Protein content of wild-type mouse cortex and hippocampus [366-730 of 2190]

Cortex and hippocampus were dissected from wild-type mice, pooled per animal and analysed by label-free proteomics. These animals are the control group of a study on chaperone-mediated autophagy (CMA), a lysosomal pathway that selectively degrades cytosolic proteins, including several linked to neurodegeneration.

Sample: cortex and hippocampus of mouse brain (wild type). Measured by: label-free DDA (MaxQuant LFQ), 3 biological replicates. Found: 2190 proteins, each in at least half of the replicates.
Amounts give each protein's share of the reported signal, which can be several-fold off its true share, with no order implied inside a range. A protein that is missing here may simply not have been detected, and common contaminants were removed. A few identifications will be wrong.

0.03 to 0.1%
gene_name,protein
Aak1,AP2-associated protein kinase 1
Actr1b,Beta-centractin
Aimp1,Aminoacyl tRNA synthase complex-interacting multifunctional protein 1
Aldh6a1,"Methylmalonate-semialdehyde/malonate-semialdehyde dehydrogenase [acylating], mitochondrial"
Arpc2,Actin-related protein 2/3 complex subunit 2
Atp5pf,"ATP synthase peripheral stalk subunit F6, mitochondrial"
Cacna2d1,Voltage-dependent calcium channel subunit alpha-2/delta-1
Cand1,Cullin-associated NEDD8-dissociated protein 1
Capzb,F-actin-capping protein subunit beta
Cbr1,Carbonyl reductase [NADPH] 1
Cct5,T-complex protein 1 subunit epsilon
Cct7,T-complex protein 1 subunit eta
Cldn11,Claudin-11
Cnrip1,CB1 cannabinoid receptor-interacting protein 1
Cotl1,Coactosin-like protein
Csrp1,Cysteine and glycine-rich protein 1
Ctnna2,Catenin alpha-2
Ctnnb1,Catenin beta-1
Cyc1,"Cytochrome c1, heme protein, mitochondrial"
Dclk1,Serine/threonine-protein kinase DCLK1
Dctn1,Dynactin subunit 1
Dctn2,Dynactin subunit 2
Dmxl2,DmX-like protein 2
Dnajc6,Auxilin
Dpysl4,Dihydropyrimidinase-related protein 4
Dstn,Destrin
Eif4a1,Eukaryotic initiation factor 4A-I
Gap43,Neuromodulin
Gnaq,Guanine nucleotide-binding protein G(q) subunit alpha
Gprin1,G protein-regulated inducer of neurite outgrowth 1
Hmgb1,High mobility group protein B1
Hnrnpa1,Heterogeneous nuclear ribonucleoprotein A1
Iqsec1,IQ motif and SEC7 domain-containing protein 1
Lmna,Prelamin-A/C
Matr3,Matrin-3
Mtatp8,ATP synthase F(0) complex subunit 8
Mtpn,Myotrophin
Nckap1,Nck-associated protein 1
Ndufa12,NADH dehydrogenase [ubiquinone] 1 alpha subcomplex subunit 12
Ndufa13,NADH dehydrogenase [ubiquinone] 1 alpha subcomplex subunit 13
Ndufa5,NADH dehydrogenase [ubiquinone] 1 alpha subcomplex subunit 5
Ndufb10,NADH dehydrogenase [ubiquinone] 1 beta subcomplex subunit 10
Ndufb4,NADH dehydrogenase [ubiquinone] 1 beta subcomplex subunit 4
Ndufs2,"NADH dehydrogenase [ubiquinone] iron-sulfur protein 2, mitochondrial"
Ndufs8,"NADH dehydrogenase [ubiquinone] iron-sulfur protein 8, mitochondrial"
Nipsnap2,Protein NipSnap homolog 2
Nrcam,Neuronal cell adhesion molecule
Pafah1b2,Platelet-activating factor acetylhydrolase IB subunit alpha2
Pc,"Pyruvate carboxylase, mitochondrial"
Pclo,Protein piccolo
Pcmt1,Protein-L-isoaspartate(D-aspartate) O-methyltransferase
Pfkl,"ATP-dependent 6-phosphofructokinase, liver type"
Phyhip,Phytanoyl-CoA hydroxylase-interacting protein
Ppp1ca,Serine/threonine-protein phosphatase PP1-alpha catalytic subunit
Prkar2b,cAMP-dependent protein kinase type II-beta regulatory subunit
Psma1,Proteasome subunit alpha type-1
Ran,GTP-binding nuclear protein Ran
Rph3a,Rabphilin-3A
Rpl8,Large ribosomal subunit protein uL2
Rtn3,Reticulon-3
Septin9,Septin-9
Serpina3k/Serpina3m,Serine protease inhibitor A3K
Sirt2,NAD-dependent protein deacetylase sirtuin-2
Slc17a7,Vesicular glutamate transporter 1
Slc1a3,Excitatory amino acid transporter 1
Slc8a2,Sodium/calcium exchanger 2
Sod2,"Superoxide dismutase [Mn], mitochondrial"
Srcin1,SRC kinase signaling inhibitor 1
Tcp1,T-complex protein 1 subunit alpha
Tmod2,Tropomodulin-2
Uqcrfs1,"Cytochrome b-c1 complex subunit Rieske, mitochondrial"
Vapa,Vesicle-associated membrane protein-associated protein A
Vsnl1,Visinin-like protein 1

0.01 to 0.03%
symbol,description
Aars1,"Alanine--tRNA ligase, cytoplasmic"
Abi1,Abl interactor 1
Acaa2,"3-ketoacyl-CoA thiolase, mitochondrial"
Acadl,"Long-chain specific acyl-CoA dehydrogenase, mitochondrial"
Acat2,"Acetyl-CoA acetyltransferase, cytosolic"
Acot13,Acyl-coenzyme A thioesterase 13
Acsl6,Long-chain-fatty-acid--CoA ligase 6
Actr1a,Alpha-centractin
Adam22,Disintegrin and metalloproteinase domain-containing protein 22
Add3,Gamma-adducin
Adh5,Alcohol dehydrogenase class-3
Ak4,"Adenylate kinase 4, mitochondrial"
Akr1b1,Aldo-keto reductase family 1 member B1
Aldh1l1,Cytosolic 10-formyltetrahydrofolate dehydrogenase
Aldh2,"Aldehyde dehydrogenase, mitochondrial"
Aldh7a1,Alpha-aminoadipic semialdehyde dehydrogenase
Ank3,Ankyrin-3
Anks1b,Ankyrin repeat and sterile alpha motif domain-containing protein 1B
Anp32a,Acidic leucine-rich nuclear phosphoprotein 32 family member A
Anxa5,Annexin A5
Anxa6,Annexin A6
Anxa7,Annexin A7
Ap1b1,AP-1 complex subunit beta-1
Ap3b2,AP-3 complex subunit beta-2
App,Amyloid-beta precursor protein
Arf3/Arf2,ADP-ribosylation factor 3
Arfgap1,ADP-ribosylation factor GTPase-activating protein 1
Arhgap26,Rho GTPase-activating protein 26
Arpc3,Actin-related protein 2/3 complex subunit 3
Arpc5l,Actin-related protein 2/3 complex subunit 5-like protein
Asrgl1,Isoaspartyl peptidase/L-asparaginase
Atp5f1d,"ATP synthase F(1) complex subunit delta, mitochondrial"
Atp5mg,"ATP synthase F(0) complex subunit g, mitochondrial"
Atp6v1g1,V-type proton ATPase subunit G 1
Auh,"Methylglutaconyl-CoA hydratase, mitochondrial"
Baiap2,BAR/IMD domain-containing adapter protein 2
Bdh1,"D-beta-hydroxybutyrate dehydrogenase, mitochondrial"
Bpnt1,"3'(2'),5'-bisphosphate nucleotidase 1"
Brk1,Protein BRICK1
Cadm1,Cell adhesion molecule 1
Calb1,Calbindin
Calb2,Calretinin
Calr,Calreticulin
Camk2g,Calcium/calmodulin-dependent protein kinase type II subunit gamma
Canx,Calnexin
Cap2,Adenylyl cyclase-associated protein 2
Caskin1,Caskin-1
Cd81,CD81 antigen
Cd9,CD9 antigen
Cdc42,Cell division control protein 42 homolog
Cdk5,Cyclin-dependent kinase 5
Celf2,CUGBP Elav-like family member 2
Chchd3,MICOS complex subunit Mic19
Chchd6,MICOS complex subunit Mic25
Clasp2,CLIP-associating protein 2
Cmpk1,UMP-CMP kinase
Cndp2,Cytosolic non-specific dipeptidase
Coro2b,Coronin-2B
Cplx1,Complexin-1
Crip2,Cysteine-rich protein 2
Csde1,Cold shock domain-containing protein E1
Csnk2a1,Casein kinase II subunit alpha
Cst3,Cystatin-C
Ctnnd2,Catenin delta-2
Ctsd,Cathepsin D
Cyb5b,Cytochrome b5 type B
Cyrib,CYFIP-related Rac1 interactor B
Dbnl,Drebrin-like protein
Ddt,D-dopachrome decarboxylase
Ddx39b,Spliceosome RNA helicase Ddx39b
Ddx5,Probable ATP-dependent RNA helicase DDX5
Dlg1,Disks large homolog 1
Dlg3,Disks large homolog 3
Dmtn,Dematin
Dnaja1,DnaJ homolog subfamily A member 1
Dnm3,Dynamin-3
Dpp6,A-type potassium channel modulatory protein DPP6
Dpysl5,Dihydropyrimidinase-related protein 5
Dync1i1,Cytoplasmic dynein 1 intermediate chain 1
Dynll2,"Dynein light chain 2, cytoplasmic"
Echs1,"Enoyl-CoA hydratase, mitochondrial"
Eef1b,Elongation factor 1-beta
Ehd3,EH domain-containing protein 3
Eif4b,Eukaryotic translation initiation factor 4B
Eif5a/Eif5a2,Eukaryotic translation initiation factor 5A-1
Eloc,Elongin-C
Epb41l2,Band 4.1-like protein 2
Epn1,Epsin-1
Eprs1,Bifunctional glutamate/proline--tRNA ligase
Esd,S-formylglutathione hydrolase
Etfa,"Electron transfer flavoprotein subunit alpha, mitochondrial"
Etfb,Electron transfer flavoprotein subunit beta
Fabp3,"Fatty acid-binding protein, heart"
Flot1,Flotillin-1
G3bp2,Ras GTPase-activating protein-binding protein 2
Gad2,Glutamate decarboxylase 2
Ganab,Neutral alpha-glucosidase AB
Gja1,Gap junction alpha-1 protein
Glo1,Lactoylglutathione lyase
Glod4,Glyoxalase domain-containing protein 4
Gmfb,Glia maturation factor beta
Gnai1,Guanine nucleotide-binding protein G(i) subunit alpha-1
Gnas,Guanine nucleotide-binding protein G(s) subunit alpha isoforms short
Gnb5,Guanine nucleotide-binding protein subunit beta-5
Gpd1l,Glycerol-3-phosphate dehydrogenase 1-like protein
Gphn,Gephyrin
Gpm6b,Neuronal membrane glycoprotein M6-b
Gria2,Glutamate receptor 2
Gstm5,Glutathione S-transferase Mu 5
H1-3,Histone H1.3
Hadha,"Trifunctional enzyme subunit alpha, mitochondrial"
Hadhb,"Trifunctional enzyme subunit beta, mitochondrial"
Hapln1,Hyaluronan and proteoglycan link protein 1
Hnrnpa0,Heterogeneous nuclear ribonucleoprotein A0
Hnrnpab,Heterogeneous nuclear ribonucleoprotein A/B
Hnrnpc,Heterogeneous nuclear ribonucleoproteins C1/C2
Hnrnpdl,Heterogeneous nuclear ribonucleoprotein D-like
Hnrnph2,Heterogeneous nuclear ribonucleoprotein H2
Hnrnpm,Heterogeneous nuclear ribonucleoprotein M
Hnrnpul2,Heterogeneous nuclear ribonucleoprotein U-like protein 2
Hras,GTPase HRas
Hspa2,Heat shock-related 70 kDa protein 2
Idh2,"Isocitrate dehydrogenase [NADP], mitochondrial"
Impa1,Inositol monophosphatase 1
Itpa,Inosine triphosphate pyrophosphatase
Itpka,Inositol-trisphosphate 3-kinase A
Ivd,"Isovaleryl-CoA dehydrogenase, mitochondrial"
Kcnab2,Voltage-gated potassium channel subunit beta-2
Khsrp,Far upstream element-binding protein 2
Kiaa0513,Uncharacterized protein KIAA0513
Kif21a,Kinesin-like protein KIF21A
Kif5c,Kinesin heavy chain isoform 5C
Kpnb1,Importin subunit beta-1
Ktn1,Kinectin
L1cam,Neural cell adhesion molecule L1
Lap3,Cytosol aminopeptidase
Letm1,Mitochondrial proton/calcium exchanger protein
Lgi1,Leucine-rich glioma-inactivated protein 1
Lin7a,Protein lin-7 homolog A
Lmnb1,Lamin-B1
Lonp1,"Lon protease homolog, mitochondrial"
Lrrc7,Leucine-rich repeat-containing protein 7
Ly6h,Lymphocyte antigen 6H
Mag,Myelin-associated glycoprotein
Map4,Microtubule-associated protein 4
Mapre2,Microtubule-associated protein RP/EB family member 2
Mapre3,Microtubule-associated protein RP/EB family member 3
Mog,Myelin-oligodendrocyte glycoprotein
Mpp2,MAGUK p55 subfamily member 2
Mt1,Metallothionein-1
Mtch2,Mitochondrial carrier homolog 2
Myef2,Myelin expression factor 2
Myh9,Myosin-9
Myl6,Myosin light polypeptide 6
Myo18a,Unconventional myosin-XVIIIa
Nap1l1,Nucleosome assembly protein 1-like 1
Napa,Alpha-soluble NSF attachment protein
Ncam2,Neural cell adhesion molecule 2
Ncl,Nucleolin
Ndufa4,Cytochrome c oxidase subunit NDUFA4
Ndufb5,"NADH dehydrogenase [ubiquinone] 1 beta subcomplex subunit 5, mitochondrial"
Ndufb7,NADH dehydrogenase [ubiquinone] 1 beta subcomplex subunit 7
Ndufb8,"NADH dehydrogenase [ubiquinone] 1 beta subcomplex subunit 8, mitochondrial"
Ndufb9,NADH dehydrogenase [ubiquinone] 1 beta subcomplex subunit 9
Ndufc2,NADH dehydrogenase [ubiquinone] 1 subunit C2
Ndufs3,"NADH dehydrogenase [ubiquinone] iron-sulfur protein 3, mitochondrial"
Ndufs4,"NADH dehydrogenase [ubiquinone] iron-sulfur protein 4, mitochondrial"
Ndufs5,NADH dehydrogenase [ubiquinone] iron-sulfur protein 5
Ndufs7,"NADH dehydrogenase [ubiquinone] iron-sulfur protein 7, mitochondrial"
Ndufv2,"NADH dehydrogenase [ubiquinone] flavoprotein 2, mitochondrial"
Nebl,LIM zinc-binding domain-containing Nebulette
Nedd8,Ubiquitin-like protein NEDD8
Negr1,Neuronal growth regulator 1
Nherf1,Na(+)/H(+) exchange regulatory cofactor NHE-RF1
Nono,Non-POU domain-containing octamer-binding protein
Npm1,Nucleophosmin
Nsfl1c,NSFL1 cofactor p47
Otub1,Ubiquitin thioesterase OTUB1
P4hb,Protein disulfide-isomerase
Pabpc1,Polyadenylate-binding protein 1
Pak1,Serine/threonine-protein kinase PAK 1
Palm,Paralemmin-1
Pcbp2,Poly(rC)-binding protein 2
Pcsk1n,ProSAAS
Pde2a,"cGMP-dependent 3',5'-cyclic phosphodiesterase"
Pdhx,"Pyruvate dehydrogenase protein X component, mitochondrial"
Pdxp,Chronophin
Pgm1,Phosphoglucomutase-1
Pgm2l1,"Glucose 1,6-bisphosphate synthase"
Pgrmc1,Membrane-associated progesterone receptor component 1
Pin1,Peptidyl-prolyl cis-trans isomerase NIMA-interacting 1
Pip4k2a,Phosphatidylinositol 5-phosphate 4-kinase type-2 alpha
Pitpna,Phosphatidylinositol transfer protein alpha isoform
Ppa1,Inorganic pyrophosphatase
Ppfia3,Liprin-alpha-3
Ppid,Peptidyl-prolyl cis-trans isomerase D
Ppme1,Protein phosphatase methylesterase 1
Ppp1r7,Protein phosphatase 1 regulatory subunit 7
Ppp1r9b,Neurabin-2
Ppp3cb,Serine/threonine-protein phosphatase 2B catalytic subunit beta isoform
Ppp3r1,Calcineurin subunit B type 1
Ppp5c,Serine/threonine-protein phosphatase 5
Prdx3,"Thioredoxin-dependent peroxide reductase, mitochondrial"
Prkar2a,cAMP-dependent protein kinase type II-alpha regulatory subunit
Prkce,Protein kinase C epsilon type
Prps1,Ribose-phosphate pyrophosphokinase 1
Prrt2,Proline-rich transmembrane protein 2
Psat1,Phosphoserine aminotransferase
Psip1,PC4 and SFRS1-interacting protein
Psma2,Proteasome subunit alpha type-2
Psma5,Proteasome subunit alpha type-5
Psma6,Proteasome subunit alpha type-6
Psma7,Proteasome subunit alpha type-7
Psmb6,Proteasome subunit beta type-6
Ptges3,Prostaglandin E synthase 3
Ptk2b,Protein-tyrosine kinase 2-beta
Ptms,Parathymosin
Ptprz1,Receptor-type tyrosine-protein phosphatase zeta
Pura,Transcriptional activator protein Pur-alpha
Pvalb,Parvalbumin alpha
Rab10,Ras-related protein Rab-10
Rab11b/Rab11a,Ras-related protein Rab-11B
Rab14,Ras-related protein Rab-14
Rab3c,Ras-related protein Rab-3C
Rab6a,Ras-related protein Rab-6A
Rala,Ras-related protein Ral-A
Rap1a,Ras-related protein Rap-1A
Rasal1,RasGAP-activating-like protein 1
Rida,2-iminobutanoate/2-iminopropanoate deaminase
Rock2,Rho-associated protein kinase 2
Rpl10/Rpl10l,Large ribosomal subunit protein uL16
Rpl12,Large ribosomal subunit protein uL11
Rpl13,Large ribosomal subunit protein eL13
Rpl17,Large ribosomal subunit protein uL22
Rpl27a,Large ribosomal subunit protein uL15
Rpl3,Large ribosomal subunit protein uL3
Rpl32,Large ribosomal subunit protein eL32
Rpl4,Large ribosomal subunit protein uL4
Rpl6,Large ribosomal subunit protein eL6
Rpl7,Large ribosomal subunit protein uL30
Rpl7a,Large ribosomal subunit protein eL8
Rplp1,Large ribosomal subunit protein P1
Rps19,Small ribosomal subunit protein eS19
Rps25,Small ribosomal subunit protein eS25
Rps3,Small ribosomal subunit protein uS3
Rps3a,Small ribosomal subunit protein eS1
Rps4x,Small ribosomal subunit protein eS4
Rps5,Small ribosomal subunit protein uS7
Rps8,Small ribosomal subunit protein eS8
Rpsa,Small ribosomal subunit protein uS2
Rtcb,RNA-splicing ligase RtcB homolog
Rtn1,Reticulon-1
Rtn4,Reticulon-4
Rufy3,Protein RUFY3
Sars1,"Serine--tRNA ligase, cytoplasmic"
Scamp1,Secretory carrier-associated membrane protein 1
Scrn1,Secernin-1
Sgta,Small glutamine-rich tetratricopeptide repeat-containing protein alpha
Sh3glb2,Endophilin-B2
Shank3,SH3 and multiple ankyrin repeat domains protein 3
Sirpa,Tyrosine-protein phosphatase non-receptor type substrate 1
Skp1,S-phase kinase-associated protein 1
Slc25a11,Mitochondrial 2-oxoglutarate/malate carrier protein
Slc2a3,"Solute carrier family 2, facilitated glucose transporter member 3"
Slc4a4,Electrogenic sodium bicarbonate cotransporter 1
Slc6a1,Sodium- and chloride-dependent GABA transporter 1
Slc6a11,Sodium- and chloride-dependent GABA transporter 3
Slc8a1,Sodium/calcium exchanger 1
Snrpd2,Small nuclear ribonucleoprotein Sm D2
Srsf3,Serine/arginine-rich splicing factor 3
St13,Hsc70-interacting protein
Sv2b,Synaptic vesicle glycoprotein 2B
Synpo,Synaptopodin
Syp,Synaptophysin
Tardbp,TAR DNA-binding protein 43
Tf,Serotransferrin
Tln2,Talin-2
Tmsb10,Thymosin beta-10
Tom1l2,TOM1-like protein 2
Tpm1,Tropomyosin alpha-1 chain
Tpt1,Translationally-controlled tumor protein
Trim2,Tripartite motif-containing protein 2
Tubb2b,Tubulin beta-2B chain
Txn,Thioredoxin
Ube2v1,Ubiquitin-conjugating enzyme E2 variant 1
Vapb,Vesicle-associated membrane protein-associated protein B
Vcan,Versican core protein
Vcl,Vinculin
Vps35,Vacuolar protein sorting-associated protein 35
Wasf1,Actin-binding protein WASF1
Wdr37,WD repeat-containing protein 37
Wdr7,WD repeat-containing protein 7